# Sus scrofa NP_001123430.1 (antithrombin-III precursor)

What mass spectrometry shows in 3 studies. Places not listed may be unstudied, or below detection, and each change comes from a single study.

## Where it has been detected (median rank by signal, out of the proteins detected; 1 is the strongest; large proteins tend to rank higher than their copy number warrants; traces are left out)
- mandibular alveolar bone [#170 of 400 (1 study)]
- maxillary alveolar bone [#230 of 430 (1 study)]
- skeletal muscle [#610 of 1800 (2 studies, 390 to 830)]
- skeletal muscle (thigh) [#710 of 1700 (1 study)]
- heart [#770 of 1700 (1 study)]